## DCUN1D2 DCN1-like protein 2, Homo sapiens

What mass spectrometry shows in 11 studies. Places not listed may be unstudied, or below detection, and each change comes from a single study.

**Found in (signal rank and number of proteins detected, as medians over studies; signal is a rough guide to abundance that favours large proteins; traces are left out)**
* SEM cells  no. 2300 of 8100 (1 study)
* skeletal muscle  no. 1600 of 3900 (2 studies, 1100 to 2200)
* bone marrow plasma cells  no. 2200 of 5900 (1 study)
* left ventricle  no. 2800 of 6100 (2 studies, 2500 to 3000)
* myocardium  no. 3000 of 6000 (1 study)

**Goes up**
* human Calu-3 cells; SARS-CoV-2 infection (24 h) vs mock: 1.3x (n=3)
* left ventricular myocardial tissue of human adults; aortic valve stenosis vs mitral valve regurgitation: 1.5x (n=17)
* human PANC-1 pancreatic cancer cells; RMC-7977 (24 h) vs DMSO: 5.1x (n=3)
* human PANC-1 pancreatic cancer cells; RMC-7977 (168 h) vs DMSO: 3x (n=3)
* human U251 glioblastoma cells under continuous temozolomide treatment; temozolomide for 6 days vs untreated: 3.2x (n=5)
* human U251 glioblastoma cells under continuous temozolomide treatment; temozolomide for 10 days vs untreated: 2.8x (n=5)